Large ribosomal subunit protein uL22 (LOC100034005), Equus caballus

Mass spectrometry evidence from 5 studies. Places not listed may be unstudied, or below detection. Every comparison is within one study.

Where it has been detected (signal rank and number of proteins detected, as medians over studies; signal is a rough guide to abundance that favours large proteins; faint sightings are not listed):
articular cartilage | no. 260 of 3000 (1 study)
myofibroblasts | no. 560 of 3200 (1 study)
superficial digital flexor tendon | no. 1000 of 4600 (1 study)
deep digital flexor tendon | no. 1300 of 3900 (1 study)
common digital extensor tendon | no. 1300 of 3800 (1 study)
left atrium | no. 1700 of 2800 (2 studies, 1400 to 1900)